Title: Gallus gallus SERPIN domain-containing protein (SPIA1)

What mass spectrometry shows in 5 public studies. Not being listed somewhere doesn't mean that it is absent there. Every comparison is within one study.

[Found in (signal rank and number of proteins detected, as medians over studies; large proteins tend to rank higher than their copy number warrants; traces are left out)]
- blood plasma  no. 36 of 410 (2 studies, 30 to 41)
- egg yolk  no. 71 of 110 (1 study)
- bursa of Fabricius (Gallus gallus with Reticuloendotheliosis virus)  no. 1700 of 5600 (1 study)
- liver  no. 2400 of 5300 (1 study)